## Protein content of Medicago truncatula root nodules formed by wild-type Sinorhizobium meliloti (rows 1–251 of 13058)

Root nodules were collected from barrel medic (Medicago truncatula A17) plants inoculated with wild-type Sinorhizobium meliloti strain 2011 and grown in air. Inside nodules the bacteria differentiate into nitrogen-fixing bacteroids, so nodule extracts contain proteins from both the plant host and the bacterial symbiont.

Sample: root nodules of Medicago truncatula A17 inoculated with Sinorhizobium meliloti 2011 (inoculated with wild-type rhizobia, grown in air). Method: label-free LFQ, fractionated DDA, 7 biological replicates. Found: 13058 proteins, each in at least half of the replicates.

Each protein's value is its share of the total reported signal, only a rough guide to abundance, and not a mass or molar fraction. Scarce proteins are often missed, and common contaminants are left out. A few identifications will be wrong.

LB6 (Leghemoglobin 6) from Medicago truncatula: 0.42%; nifH (NifH nitrogenase iron protein) from Sinorhizobium meliloti: 0.38%; groEL1 (60 KD chaperonin A) from Sinorhizobium meliloti: 0.35%; gltA (Citrate synthase) from Sinorhizobium meliloti: 0.31%; 25495654 (Elongation factor 1-alpha) from Medicago truncatula: 0.3%; hupB (DNA-binding protein HU) from Sinorhizobium meliloti: 0.27%; tufB (putative elongation factor TU protein) from Sinorhizobium meliloti: 0.26%; nifK (NifK nitrogenase molybdenum-iron protein beta chain) from Sinorhizobium meliloti: 0.25%; pdhB (Pyruvate dehydrogenase E1 component beta subunit) from Sinorhizobium meliloti: 0.24%; 11427840 (Glutamine synthetase) from Medicago truncatula: 0.24%; LB1 (Leghemoglobin 1) from Medicago truncatula: 0.24%; G7JML2 (Glyceraldehyde-3-phosphate dehydrogenase) from Medicago truncatula: 0.23%; 11406608 (Leghemoglobin Lb120-1) from Medicago truncatula: 0.22%; LB8 (Leghemoglobin 8) from Medicago truncatula: 0.21%; 11408319 (Tubulin alpha chain) from Medicago truncatula: 0.21%; nifD (NifD nitrogenase molybdenum-iron protein alpha chain) from Sinorhizobium meliloti: 0.2%; ENOD8 (GDSL esterase/lipase ENOD8) from Medicago truncatula: 0.2%; 25494828 (Fructose-bisphosphate aldolase) from Medicago truncatula: 0.2%; 25490237 (Thioredoxin) from Medicago truncatula: 0.2%; pdhC (Dihydrolipoyllysine-residue acetyltransferase component of pyruvate dehydrogenase complex) from Sinorhizobium meliloti: 0.19%; 25489753 (Basic blue-like protein) from Medicago truncatula: 0.19%; MTR_4g063240 (Histone H2B) from Medicago truncatula: 0.19%.
11406606 (Leghemoglobin Lb120-1) from Medicago truncatula: 0.18%; sucB (putative dihydrolipoamide succinyl transferase component of 2-oxoglutarate dehydrogenase complex (E2) protein) from Sinorhizobium meliloti: 0.18%; 11428527 (Actin-related protein 4A) from Medicago truncatula: 0.18%; sucC (putative succinyl-CoA synthetase beta chain) from Sinorhizobium meliloti: 0.17%; 25485440 (ATP synthase subunit beta) from Medicago truncatula: 0.17%; Q2HVW7 (Embryo-specific 3) from Medicago truncatula: 0.17%; dnaK (Heat shock protein 70 (HSP70) chaperone) from Sinorhizobium meliloti: 0.17%; atpA (putative ATP synthase subunit alpha) from Sinorhizobium meliloti: 0.17%; A0A072UZ56 (Polyubiquitin 3) from Medicago truncatula: 0.17%; Q1RU62 (Histone H4) from Medicago truncatula: 0.17%; 11424335 (Lipoxygenase) from Medicago truncatula: 0.17%; 11444406 (Peptidyl-prolyl cis-trans isomerase) from Medicago truncatula: 0.16%; sucS1 (Sucrose synthase) from Medicago truncatula: 0.16%; MTR_3g077910 (Carbonic anhydrase) from Medicago truncatula: 0.16%; MTR_7g103030 (Putative aquaporin TIP-type) from Medicago truncatula: 0.16%; 25501145 (Polyketide cyclase/dehydrase and lipid transporter) from Medicago truncatula: 0.16%; atpD (putative ATP synthase beta chain) from Sinorhizobium meliloti: 0.15%; 11437601 (Tubulin beta chain) from Medicago truncatula: 0.15%; ID:35965731 (Putative FAD-dependent pyridine nucleotide-disulfide oxidoreductase) from Sinorhizobium meliloti: 0.15%; MTR_0212s0040 (ATP synthase F1, alpha subunit) from Medicago truncatula: 0.15%; 11424739 (Phosphoglycerate kinase) from Medicago truncatula: 0.15%; 11432749 (General regulatory factor 2) from Medicago truncatula: 0.15%.
MTR_7g110310 (S-adenosylmethionine synthase) from Medicago truncatula: 0.15%; sufC (Putative ATP-dependent transporter) from Sinorhizobium meliloti: 0.15%; pdhA (Pyruvate dehydrogenase E1 component alpha subunit) from Sinorhizobium meliloti: 0.15%; G7J2H2 (Glyceraldehyde-3-phosphate dehydrogenase) from Medicago truncatula: 0.14%; ID:35969038 (putative transmembrane protein) from Sinorhizobium meliloti: 0.14%; 11423681 (Heat shock cognate 70 kDa protein) from Medicago truncatula: 0.14%; tig (putative trigger factor) from Sinorhizobium meliloti: 0.14%; A0A072U338 (Phosphopyruvate hydratase) from Medicago truncatula: 0.14%; 11443483 (Histone H2A) from Medicago truncatula: 0.14%; 11422744 (Beta-glucosidase G1) from Medicago truncatula: 0.14%; 11427761 (Leghemoglobin Lb120-1) from Medicago truncatula: 0.14%; pstS (Phosphate binding periplasmic protein) from Sinorhizobium meliloti: 0.14%; A0A072UVX2 (ADP/ATP carrier protein) from Medicago truncatula: 0.14%; 25483153 (Translation elongation factor EF-2 subunit) from Medicago truncatula: 0.13%; Ann1 (Annexin) from Medicago truncatula: 0.13%; G7JRI5 (L-ascorbate peroxidase) from Medicago truncatula: 0.13%; 11440629 (60S ribosomal protein L7) from Medicago truncatula: 0.13%; MTR_7g086300 (Cobalamin-independent methionine synthase) from Medicago truncatula: 0.13%; 25495274 (Porin/voltage-dependent anion-selective channel protein) from Medicago truncatula: 0.13%; A0A072TLC8 (Carboxypeptidase) from Medicago truncatula: 0.13%; rpsA (30S ribosomal protein S1) from Sinorhizobium meliloti: 0.13%; sucD (putative succinyl-CoA synthetase alpha chain) from Sinorhizobium meliloti: 0.13%.
MTR_4g056360 (Legume lectin beta domain protein) from Medicago truncatula: 0.13%; 11407264 (Phosphoenolpyruvate carboxylase) from Medicago truncatula: 0.13%; 25485421 (D-3-phosphoglycerate dehydrogenase) from Medicago truncatula: 0.13%; mdh (putative malate dehydrogenase) from Sinorhizobium meliloti: 0.13%; B7FN22 (Histone H3) from Medicago truncatula: 0.13%; 25484448 (Malate dehydrogenase) from Medicago truncatula: 0.12%; 11439799 (Heat shock 70 kDa protein) from Medicago truncatula: 0.12%; G7IRS0 (Major intrinsic protein (MIP) family transporter) from Medicago truncatula: 0.12%; 11445571 (Heat shock protein 81-2) from Medicago truncatula: 0.12%; 11405719 (Peroxidase) from Medicago truncatula: 0.12%; 25488186 (DREPP plasma membrane protein) from Medicago truncatula: 0.12%; 11444422 (DEAD-box ATP-dependent RNA helicase) from Medicago truncatula: 0.12%; 11423533 (Heat shock protein 81-2) from Medicago truncatula: 0.12%; groES1 (10 KD chaperonin A) from Sinorhizobium meliloti: 0.12%; fixO2 (FixO2 cytochrome c oxidase subunit) from Sinorhizobium meliloti: 0.12%; lpdA1 (putative dihydrolipoamide dehydrogenase (E3 component of pyruvate dehydrogenase complex) protein) from Sinorhizobium meliloti: 0.12%; secB (putative protein-export) from Sinorhizobium meliloti: 0.12%; A0A072ULC3 (Histone H2A) from Medicago truncatula: 0.12%; G7LIZ7 (Lipoxygenase) from Medicago truncatula: 0.11%; G7K283 (Ferritin) from Medicago truncatula: 0.11%; rplL (putative 50S ribosomal protein L7/L12 (L8)) from Sinorhizobium meliloti: 0.11%; 25489685 (Protein disulfide-isomerase) from Medicago truncatula: 0.11%.
PRX2 (Peroxidase) from Medicago truncatula: 0.11%; G7KN51 (40S ribosomal protein S7) from Medicago truncatula: 0.11%; rplQ (putative 50S ribosomal protein L17) from Sinorhizobium meliloti: 0.11%; 11415678 (Putative universal stress protein A) from Medicago truncatula: 0.11%; ID:35966636 (putative outer membrane protein) from Sinorhizobium meliloti: 0.11%; rplR (putative 50S ribosomal protein L18) from Sinorhizobium meliloti: 0.11%; G7IK45 (NAD(P)H:quinone oxidoreductase, type IV protein) from Medicago truncatula: 0.11%; B7FMD4 (40S ribosomal S9-like protein) from Medicago truncatula: 0.1%; 11428040 (Ferritin) from Medicago truncatula: 0.1%; MTR_1g098540 (60S ribosomal protein L3B) from Medicago truncatula: 0.1%; 25499566 (40S ribosomal protein S5) from Medicago truncatula: 0.1%; fixA (FixA electron transfer flavoprotein beta chain) from Sinorhizobium meliloti: 0.1%; 25489766 (Putative alcohol dehydrogenase) from Medicago truncatula: 0.1%; rplS (putative 50S ribosomal protein L19) from Sinorhizobium meliloti: 0.1%; rplJ (putative 50S ribosomal protein L10 (L8)) from Sinorhizobium meliloti: 0.1%; 25482128 (60S ribosomal protein L13) from Medicago truncatula: 0.1%; 25499619 (Ribosomal protein L19) from Medicago truncatula: 0.1%; 11439086 (Tubulin beta chain) from Medicago truncatula: 0.1%; AHC1 (Adenosylhomocysteinase) from Medicago truncatula: 0.1%; 25492908 (ADP/ATP carrier protein) from Medicago truncatula: 0.1%; rplD (putative 50S ribosomal protein L4) from Sinorhizobium meliloti: 0.1%; 25493239 (NAD(P)H:quinone oxidoreductase, type IV protein) from Medicago truncatula: 0.1%.
11408011 (60S ribosomal protein L18-3) from Medicago truncatula: 0.099%; ispB (Putative octaprenyl-diphosphate synthase) from Sinorhizobium meliloti: 0.098%; ID:35968508 (hypothetical protein) from Sinorhizobium meliloti: 0.098%; 11440830 (40S ribosomal protein S14) from Medicago truncatula: 0.098%; 11412068 (60S ribosomal L12-like protein) from Medicago truncatula: 0.097%; lpdA2 (putative dihydrolipoamide dehydrogenase (E3 component of 2-oxoglutarate dehydrogenase complex) transmembrane protein) from Sinorhizobium meliloti: 0.097%; sufD (UPF0051 family protein) from Sinorhizobium meliloti: 0.097%; 11422377 (Outer plastidial membrane protein porin) from Medicago truncatula: 0.096%; PR10-1 (Class-10 pathogenesis-related protein 1) from Medicago truncatula: 0.096%; sucA (putative 2-oxoglutarate dehydrogenase E1 component protein) from Sinorhizobium meliloti: 0.096%; 11436630 (60S acidic ribosomal protein P0) from Medicago truncatula: 0.096%; rpsB (putative 30S ribosomal protein S2) from Sinorhizobium meliloti: 0.096%; ID:35965785 (hypothetical protein) from Sinorhizobium meliloti: 0.095%; rplY (Putative 50S ribosomal protein L25) from Sinorhizobium meliloti: 0.094%; 11410442 (General regulatory factor 2) from Medicago truncatula: 0.094%; groEL5 (Putative heat shock protein GroEL) from Sinorhizobium meliloti: 0.094%; G7JZK0 (Asparagine synthetase [glutamine-hydrolyzing]) from Medicago truncatula: 0.094%; 25488609 (40S ribosomal protein S19-1) from Medicago truncatula: 0.093%; MTR_4g019610 (Elongation factor 1-beta) from Medicago truncatula: 0.093%; 25483885 (Fructose-bisphosphate aldolase) from Medicago truncatula: 0.093%; 11413895 (Universal stress family protein) from Medicago truncatula: 0.092%; 11431211 (60S ribosomal L14-like protein) from Medicago truncatula: 0.092%.
25494019 (Putative ribosomal protein S8) from Medicago truncatula: 0.092%; 11419474 (60S ribosomal protein L6) from Medicago truncatula: 0.092%; 25495847 (Cobalamin-independent methionine synthase) from Medicago truncatula: 0.092%; A0A072VP06 (Leghemoglobin Lb120-1) from Medicago truncatula: 0.092%; G7KWF0 (Fungal proteinase A, aspartic proteinase superfamily protein) from Medicago truncatula: 0.091%; 11423969 (Lipoxygenase) from Medicago truncatula: 0.091%; G7JB01 (40S ribosomal protein SA) from Medicago truncatula: 0.091%; A0A072UXM4 (Asparagine synthetase [glutamine-hydrolyzing]) from Medicago truncatula: 0.09%; 11440079 (Pectinesterase) from Medicago truncatula: 0.09%; 25488121 (Putative translationally controlled tumor protein) from Medicago truncatula: 0.09%; A0A072TQ67 (Malate dehydrogenase) from Medicago truncatula: 0.089%; G7JB62 (Major intrinsic protein (MIP) family transporter) from Medicago truncatula: 0.089%; A0A072UTX7 (Patellin-like protein) from Medicago truncatula: 0.089%; 11431875 (PfkB family carbohydrate kinase) from Medicago truncatula: 0.089%; B7FGR9 (Eukaryotic translation initiation factor 5A) from Medicago truncatula: 0.088%; 11443341 (Heat shock cognate 70 kDa protein) from Medicago truncatula: 0.088%; 25502238 (Heat shock cognate 70 kDa-like protein) from Medicago truncatula: 0.087%; 25487887 (Cytosolic triosephosphate isomerase) from Medicago truncatula: 0.087%; icd (putative isocitrate dehydrogenase) from Sinorhizobium meliloti: 0.086%; 11410639 (Early nodulin ENOD18) from Medicago truncatula: 0.086%; 11429398 (Putative thiosulfate sulfurtransferase) from Medicago truncatula: 0.086%; 25484054 (60S ribosomal L4-like protein) from Medicago truncatula: 0.086%.
11412510 (40S ribosomal protein S28-1) from Medicago truncatula: 0.086%; 25498184 (Processing peptidase) from Medicago truncatula: 0.085%; ID:35973105 (hypothetical protein) from Sinorhizobium meliloti: 0.085%; 11423674 (60S ribosomal L6-like protein) from Medicago truncatula: 0.085%; 25486640 (S-adenosylmethionine synthase) from Medicago truncatula: 0.085%; 11441953 (40S ribosomal protein S20-2) from Medicago truncatula: 0.084%; 11415919 (Peroxidase) from Medicago truncatula: 0.084%; GS2 (Glutamine synthetase) from Medicago truncatula: 0.084%; CAML2 (Calmodulin-like protein 2) from Medicago truncatula: 0.084%; A0A072W005 (Ribosomal protein S13P/S18e) from Medicago truncatula: 0.084%; atpF (putative ATP synthase B chain transmembrane protein) from Sinorhizobium meliloti: 0.083%; MTR_5g081900 (Microsomal signal peptidase 25 kDa subunit) from Medicago truncatula: 0.083%; 25488771 (F0F1-type ATP synthase, delta subunit) from Medicago truncatula: 0.083%; 25479953 (DUF642 family protein) from Medicago truncatula: 0.083%; 25502230 (Heat shock 70 kDa protein) from Medicago truncatula: 0.082%; fixC (FixC oxidoreductase) from Sinorhizobium meliloti: 0.082%; 25489846 (40S ribosomal protein S26) from Medicago truncatula: 0.082%; 25500767 (60S ribosomal protein L5-2) from Medicago truncatula: 0.081%; MTR_5g076080 (Cystathionine beta-synthase (CBS) family protein) from Medicago truncatula: 0.081%; 11419319 (Kunitz type trypsin inhibitor / miraculin) from Medicago truncatula: 0.08%; 11412353 (Peroxidase) from Medicago truncatula: 0.08%; 11414626 (Glutelin type-B-like protein) from Medicago truncatula: 0.08%.
fixP2 (FixP2 Diheme c-type cytochrome) from Sinorhizobium meliloti: 0.079%; fusA1 (putative elongation factor G) from Sinorhizobium meliloti: 0.079%; 11435931 (Sulfate/bicarbonate/oxalate exchanger and transporter sat-1) from Medicago truncatula: 0.079%; MTR_8g064170 (NAD-dependent aldehyde dehydrogenase family protein) from Medicago truncatula: 0.078%; 11407392 (60S ribosomal protein L27a-3) from Medicago truncatula: 0.078%; fixB (FixB electron transfer flavoprotein alpha chain) from Sinorhizobium meliloti: 0.078%; A0A072U5G6 (Pathogen-inducible alpha-dioxygenase) from Medicago truncatula: 0.078%; B7FH64 (40S ribosomal S3-like protein) from Medicago truncatula: 0.078%; 11443151 (40S ribosomal protein S3a) from Medicago truncatula: 0.078%; G7KGS8 (Leghemoglobin Lb120-1) from Medicago truncatula: 0.078%; 11434992 (ATP synthase subunit delta) from Medicago truncatula: 0.077%; MtN5 (Lipid transfer protein) from Medicago truncatula: 0.077%; G7IAA1 (PfkB family carbohydrate kinase) from Medicago truncatula: 0.077%; MTR_0288s0040 (Alpha-1,4 glucan phosphorylase) from Medicago truncatula: 0.076%; 11407262 (40S ribosomal protein S4) from Medicago truncatula: 0.076%; 11408152 (CAAX prenyl protease) from Medicago truncatula: 0.076%; MTR_4g050400 (Leguminosin group578 secreted peptide) from Medicago truncatula: 0.076%; PIP1 (Aquaporin protein PIP1) from Medicago truncatula: 0.076%; Q1SL16 (Elongation factor 1, gamma chain) from Medicago truncatula: 0.076%; rplF (putative 50S ribosomal protein L6) from Sinorhizobium meliloti: 0.076%; MTR_6g007160 (CASP-like protein) from Medicago truncatula: 0.075%; 11424559 (Elongation factor 1-beta) from Medicago truncatula: 0.074%.
11423895 (Signal peptidase complex subunit 3) from Medicago truncatula: 0.074%; sufB (UPF0051 family protein) from Sinorhizobium meliloti: 0.074%; 25487737 (60S ribosomal protein L10-2) from Medicago truncatula: 0.074%; B7FLD9 (2,3-bisphosphoglycerate-independent phosphoglycerate mutase) from Medicago truncatula: 0.074%; 11427205 (Signal peptidase I) from Medicago truncatula: 0.074%; 11429815 (Histone H2A) from Medicago truncatula: 0.074%; 25491473 (Tubulin beta chain) from Medicago truncatula: 0.073%; B7FL30 (ADP-ribosylation factor-like protein A1D) from Medicago truncatula: 0.073%; omp (Putative outer membrane transmembrane protein) from Sinorhizobium meliloti: 0.073%; 11429584 (Putative ribosomal protein L22e) from Medicago truncatula: 0.073%; 11436781 (Peroxiredoxin) from Medicago truncatula: 0.073%; 11410151 (Guanine nucleotide-binding protein beta subunit-like protein) from Medicago truncatula: 0.072%; 11406645 (Glutamine synthetase) from Medicago truncatula: 0.072%; 11411271 (Clathrin heavy chain) from Medicago truncatula: 0.071%; 11431978 (U3 small nucleolar RNA-associated protein) from Medicago truncatula: 0.071%; 11436934 (60S ribosomal L8-like protein) from Medicago truncatula: 0.071%; 25479437 (Riboflavin synthase alpha chain) from Medicago truncatula: 0.071%; rplI (putative 50S ribosomal protein L9) from Sinorhizobium meliloti: 0.071%; 11444192 (Peroxidase) from Medicago truncatula: 0.07%; 25498876 (Fasciclin-like arabinogalactan protein) from Medicago truncatula: 0.07%; atpF2 (putative ATP synthase subunit B transmembrane protein) from Sinorhizobium meliloti: 0.07%; B7FGJ7 (Cytoplasmic ribosomal protein S13) from Medicago truncatula: 0.07%.
G7IVB7 (50S ribosomal protein L5P) from Medicago truncatula: 0.07%; 25479643 (Caffeic acid O-methyltransferase) from Medicago truncatula: 0.069%; 11438695 (ABA-responsive protein) from Medicago truncatula: 0.069%; G7IQT0 (Glyceraldehyde-3-phosphate dehydrogenase) from Medicago truncatula: 0.069%; infA (putative translation initiation factor IF-1 protein) from Sinorhizobium meliloti: 0.069%; leuB (putative 3-isopropylmalate dehydrogenase) from Sinorhizobium meliloti: 0.069%; A0A072USZ0 (Putative gamma class glutathione transferase EF1Bgamma2) from Medicago truncatula: 0.069%; 11442071 (30S ribosomal protein S9P) from Medicago truncatula: 0.069%; 11442635 (Mitochondrial substrate carrier) from Medicago truncatula: 0.069%; infB (putative translation initiation factor IF-2 protein) from Sinorhizobium meliloti: 0.069%; G7KFV1 (UTP--glucose-1-phosphate uridylyltransferase) from Medicago truncatula: 0.069%; 11426372 (Argininosuccinate synthase) from Medicago truncatula: 0.069%; ID:35969234 (hypothetical protein) from Sinorhizobium meliloti: 0.069%; MTR_3g078700 (L-ascorbate oxidase) from Medicago truncatula: 0.068%; 25498194 (40S ribosomal protein S8) from Medicago truncatula: 0.068%; G7JPC5 (Major intrinsic protein (MIP) family transporter) from Medicago truncatula: 0.068%; rplB (putative 50S ribosomal protein L2) from Sinorhizobium meliloti: 0.068%; 11430877 (Defensin MtDef4.2) from Medicago truncatula: 0.068%; 25493149 (Pollen Ole e I family allergen) from Medicago truncatula: 0.068%; rpsP (putative 30S ribosomal protein S16) from Sinorhizobium meliloti: 0.068%; 11416041 (Aconitate hydratase) from Medicago truncatula: 0.068%; B7FN18 (Adenylate kinase) from Medicago truncatula: 0.068%.
25485311 (Tubulin alpha chain) from Medicago truncatula: 0.067%; B7FGY5 (Cytochrome b-c1 complex subunit 7) from Medicago truncatula: 0.067%; 11419675 (Isocitrate dehydrogenase) from Medicago truncatula: 0.067%; 11438964 (Archaeal/vacuolar-type H+-ATPase subunit E) from Medicago truncatula: 0.067%; rplC (putative 50S ribosomal protein L3) from Sinorhizobium meliloti: 0.067%; rne (putative ribonuclease E) from Sinorhizobium meliloti: 0.067%; 25493128 (40S ribosomal protein S6) from Medicago truncatula: 0.067%; 11432951 (ATPase, AAA-type, CDC48 protein) from Medicago truncatula: 0.067%; MTR_4g071150 (Histone H2A) from Medicago truncatula: 0.066%.

Plant leghemoglobins (LB6, LB1, LB8), which buffer oxygen for the bacteroids, rank beside the three nitrogenase subunits NifH, NifK and NifD. Bacterial chaperonin GroEL and pyruvate dehydrogenase subunits also rank high, which shows that a substantial part of the nodule protein comes from bacteroids. Read the list as a mixture of two organisms, not as plant tissue alone.